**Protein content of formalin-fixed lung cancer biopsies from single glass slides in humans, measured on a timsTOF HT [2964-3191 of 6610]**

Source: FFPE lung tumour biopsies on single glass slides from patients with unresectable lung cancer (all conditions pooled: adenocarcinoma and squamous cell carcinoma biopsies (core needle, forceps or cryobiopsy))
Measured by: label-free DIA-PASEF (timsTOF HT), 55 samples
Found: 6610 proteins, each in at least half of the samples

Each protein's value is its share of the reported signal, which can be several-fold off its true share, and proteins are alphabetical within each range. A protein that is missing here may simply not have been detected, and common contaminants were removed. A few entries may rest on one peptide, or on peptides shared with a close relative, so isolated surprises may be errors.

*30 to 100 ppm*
gene	protein name
ACAP1	Arf-GAP with coiled-coil, ANK repeat and PH domain-containing protein 1
ACOX3	Peroxisomal acyl-coenzyme A oxidase 3
ACTR10	Actin-related protein 10
ADO	2-aminoethanethiol dioxygenase
AFDN	Afadin
AGPAT2	1-acyl-sn-glycerol-3-phosphate acyltransferase beta
AHSG	Alpha-2-HS-glycoprotein
AKAP8	A-kinase anchor protein 8
ALOX15	Polyunsaturated fatty acid lipoxygenase ALOX15
ANAPC7	Anaphase-promoting complex subunit 7
ANO6	Anoctamin-6
AP1M1	AP-1 complex subunit mu-1
APOL1	Apolipoprotein L1
APP	Amyloid-beta precursor protein
ARAP1	Arf-GAP with Rho-GAP domain, ANK repeat and PH domain-containing protein 1
ARHGAP30	Rho GTPase-activating protein 30
ARHGAP4	Rho GTPase-activating protein 4
ARL6IP6	ADP-ribosylation factor-like protein 6-interacting protein 6
ATP5MF	ATP synthase F(0) complex subunit f, mitochondrial
B3GALT6	Beta-1,3-galactosyltransferase 6
BCL7C	B-cell CLL/lymphoma 7 protein family member C
BIN1	Myc box-dependent-interacting protein 1
BST2	Bone marrow stromal antigen 2
C19orf47	Uncharacterized protein C19orf47
CARMIL1	F-actin-uncapping protein LRRC16A
CD5L	CD5 antigen-like
CDC26	Anaphase-promoting complex subunit CDC26
CDC73	Parafibromin
CEP170	Centrosomal protein of 170 kDa
CERS2	Ceramide synthase 2
CETN2	Centrin-2
CGNL1	Cingulin-like protein 1
CHTOP	Chromatin target of PRMT1 protein
CLCN6	H(+)/Cl(-) exchange transporter 6
CLPB	Mitochondrial disaggregase
CLSTN1	Calsyntenin-1
COL17A1	Collagen alpha-1(XVII) chain
COL8A1	Collagen alpha-1(VIII) chain
COMMD10	COMM domain-containing protein 10
COMMD2	COMM domain-containing protein 2
COPZ2	Coatomer subunit zeta-2
COX20	Cytochrome c oxidase assembly protein COX20, mitochondrial
CRK	Adapter molecule crk
CRNKL1	Crooked neck-like protein 1
CRYBG1	Beta/gamma crystallin domain-containing protein 1
CSNK1D	Casein kinase I isoform delta
CSTF1	Cleavage stimulation factor subunit 1
CUL1	Cullin-1
CUX1	cut like homeobox 1
CWC22	Pre-mRNA-splicing factor CWC22 homolog
CYP2S1	Cytochrome P450 2S1
CYSTM1	Cysteine-rich and transmembrane domain-containing protein 1
DAG1	Dystroglycan 1
DAGLB	Diacylglycerol lipase-beta
DDA1	DET1- and DDB1-associated protein 1
DGLUCY	D-glutamate cyclase, mitochondrial
DNMT1	DNA (cytosine-5)-methyltransferase 1
DNTTIP2	Deoxynucleotidyltransferase terminal-interacting protein 2
DOCK10	Dedicator of cytokinesis protein 10
DOCK11	Dedicator of cytokinesis protein 11
DPYD	Dihydropyrimidine dehydrogenase [NADP(+)]
DSC2	Desmocollin-2
DST	Dystonin
EBAG9	Receptor-binding cancer antigen expressed on SiSo cells
EFR3A	Protein EFR3 homolog A
EIF2B2	Translation initiation factor eIF2B subunit beta
ELF1	ETS-related transcription factor Elf-1
ELOB	Elongin-B
EMG1	Ribosomal RNA small subunit methyltransferase NEP1
ENY2	Transcription and mRNA export factor ENY2
EPB41L3	Band 4.1-like protein 3
EVPL	Envoplakin
EXD2	Exonuclease 3'-5' domain-containing protein 2
EXOC2	Exocyst complex component 2
EXOC5	Exocyst complex component 5
EXOSC6	Exosome complex component MTR3
EXOSC7	Exosome complex component RRP42
FILIP1L	Filamin A-interacting protein 1-like
FN3K	Fructosamine-3-kinase
FNDC3B	Fibronectin type III domain-containing protein 3B
FRG1	Protein FRG1
GATAD2A	Transcriptional repressor p66-alpha
GET4	Golgi to ER traffic protein 4 homolog
GIMAP1	GTPase IMAP family member 1
GOLGB1	Golgin subfamily B member 1
GOLPH3L	Golgi phosphoprotein 3-like
GPAA1	GPI-anchor transamidase component GPAA1
GPATCH1	G patch domain-containing protein 1
GPX2	Glutathione peroxidase 2
HCK	Tyrosine-protein kinase HCK
HDAC6	Protein deacetylase HDAC6
HDDC3	Guanosine-3',5'-bis(diphosphate) 3'-pyrophosphohydrolase MESH1
HDHD5	Haloacid dehalogenase-like hydrolase domain-containing 5
HIP1	Huntingtin-interacting protein 1
HTATSF1	17S U2 SnRNP complex component HTATSF1
IDO1	Indoleamine 2,3-dioxygenase 1
IDUA	Alpha-L-iduronidase
IFIH1	Interferon-induced helicase C domain-containing protein 1
IFT27	Intraflagellar transport protein 27 homolog
IGF2BP3	Insulin-like growth factor 2 mRNA-binding protein 3
IQCA1	Dynein regulatory complex protein 11
KIF13B	Kinesin-like protein KIF13B
KRR1	KRR1 small subunit processome component homolog
LAS1L	Ribosomal biogenesis protein LAS1L
LEO1	RNA polymerase-associated protein LEO1
LIPA	Lysosomal acid lipase/cholesteryl ester hydrolase
LLGL2	LLGL scribble cell polarity complex component 2
LUZP1	Leucine zipper protein 1
LZTFL1	Leucine zipper transcription factor-like protein 1
MAL2	Protein MAL2
MAP2K2	Dual specificity mitogen-activated protein kinase kinase 2
MARK2	Serine/threonine-protein kinase MARK2
MBD2	Methyl-CpG-binding domain protein 2
MCAT	Malonyl-CoA-acyl carrier protein transacylase, mitochondrial
MCEE	Methylmalonyl-CoA epimerase, mitochondrial
MESD	LRP chaperone MESD
MMAB	Corrinoid adenosyltransferase MMAB
MMRN1	Multimerin-1
MMRN2	Multimerin-2
MPRIP	Myosin phosphatase Rho-interacting protein
MRPL9	Large ribosomal subunit protein bL9m
MRPS15	Small ribosomal subunit protein uS15m
MRPS9	Small ribosomal subunit protein uS9m
MST1	Hepatocyte growth factor-like protein
MTA3	Metastasis-associated protein MTA3
MTFR1L	Mitochondrial fission regulator 1-like
MTMR6	Phosphatidylinositol-3,5-bisphosphate 3-phosphatase MTMR6
MTOR	Serine/threonine-protein kinase mTOR
MYBBP1A	Myb-binding protein 1A
MYEF2	Myelin expression factor 2
NACC1	Nucleus accumbens-associated protein 1
NCBP2	Nuclear cap-binding protein subunit 2
NCBP3	Nuclear cap-binding protein subunit 3
NCK2	Cytoplasmic protein NCK2
NDUFA3	NADH dehydrogenase [ubiquinone] 1 alpha subcomplex subunit 3
NDUFB1	NADH dehydrogenase [ubiquinone] 1 beta subcomplex subunit 1
NFATC2	Nuclear factor of activated T-cells, cytoplasmic 2
NOL6	Nucleolar protein 6
NOL7	U3 small nucleolar RNA-associated protein NOL7
NOP14	Nucleolar protein 14
NT5DC2	5'-nucleotidase domain-containing protein 2
NUP155	Nuclear pore complex protein Nup155
OGA	Protein O-GlcNAcase
OLFM4	Olfactomedin-4
OTULIN	Ubiquitin thioesterase otulin
P3H3	Prolyl 3-hydroxylase 3
PADI4	Protein-arginine deiminase type-4
PAWR	PRKC apoptosis WT1 regulator protein
PC	Pyruvate carboxylase, mitochondrial
PCYT2	Ethanolamine-phosphate cytidylyltransferase
PDS5B	Sister chromatid cohesion protein PDS5 homolog B
PES1	Pescadillo homolog
PFKM	ATP-dependent 6-phosphofructokinase, muscle type
POLD1	DNA polymerase delta catalytic subunit
POLR2A	DNA-directed RNA polymerase II subunit RPB1
PPFIA1	Liprin-alpha-1
PPM1A	Protein phosphatase 1A
PPP5C	Serine/threonine-protein phosphatase 5
PQBP1	Polyglutamine-binding protein 1
PROS1	Vitamin K-dependent protein S
PSEN1	Presenilin-1
PSIP1	PC4 and SFRS1-interacting protein
PSME3IP1	PSME3-interacting protein
PUM1	Pumilio homolog 1
PXN	Paxillin
RAB6B	Ras-related protein Rab-6B
RABIF	Guanine nucleotide exchange factor MSS4
RBM15	RNA-binding protein 15
REL	Proto-oncogene c-Rel
RETN	Resistin
RIPK2	Receptor-interacting serine/threonine-protein kinase 2
RMND5A	E3 ubiquitin-protein transferase RMND5A
SCRN2	Secernin-2
SEC16A	Protein transport protein Sec16A
SELENOF	Selenoprotein F
SELENOM	Selenoprotein M
SERINC1	Serine incorporator 1
SFXN4	Sideroflexin-4
SHC1	SHC-transforming protein 1
SIKE1	Suppressor of IKBKE 1
SKIC2	Superkiller complex protein 2
SLC16A1	Monocarboxylate transporter 1
SLC30A1	Proton-coupled zinc antiporter SLC30A1
SLC30A9	Proton-coupled zinc antiporter SLC30A9, mitochondrial
SLC34A2	Sodium-dependent phosphate transport protein 2B
SMPDL3B	Acid sphingomyelinase-like phosphodiesterase 3b
SRBD1	S1 RNA-binding domain-containing protein 1
SRPX2	Sushi repeat-containing protein SRPX2
STAB1	Stabilin-1
STAT2	Signal transducer and activator of transcription 2
STK26	Serine/threonine-protein kinase 26
STK4	Serine/threonine-protein kinase 4
STUB1	E3 ubiquitin-protein ligase CHIP
STX10	Syntaxin-10
STX18	Syntaxin-18
STX8	Syntaxin-8
TACC2	Transforming acidic coiled-coil-containing protein 2
TES	Testin
TIPRL	TIP41-like protein
TLE3	Transducin-like enhancer protein 3
TMCO1	Calcium load-activated calcium channel
TMEM214	Transmembrane protein 214
TMPPE	Transmembrane protein with metallophosphoesterase domain
TMUB1	Transmembrane and ubiquitin-like domain-containing protein 1
TMX2	Thioredoxin-related transmembrane protein 2
TNFAIP8	Tumor necrosis factor alpha-induced protein 8
TNS3	Tensin-3
TPD52L1	Tumor protein D53
TRIOBP	TRIO and F-actin-binding protein
TRIR	Telomerase RNA component interacting RNase
TRMT112	Multifunctional methyltransferase subunit TRM112-like protein
TSG101	Tumor susceptibility gene 101 protein
TXLNA	Alpha-taxilin
U2AF1	Splicing factor U2AF 35 kDa subunit
UBA3	NEDD8-activating enzyme E1 catalytic subunit
UBFD1	Ubiquitin domain-containing protein UBFD1
UNC13D	Protein unc-13 homolog D
UPP1	Uridine phosphorylase 1
UVRAG	UV radiation resistance-associated gene protein
VPS18	Vacuolar protein sorting-associated protein 18 homolog
WARS2	Tryptophan--tRNA ligase, mitochondrial
WDFY1	WD repeat and FYVE domain-containing protein 1
WDR33	pre-mRNA 3' end processing protein WDR33
WDR43	WD repeat-containing protein 43
XPO5	Exportin-5
YTHDF3	YTH domain-containing family protein 3
YY1	Transcriptional repressor protein YY1
ZNF638	Zinc finger protein 638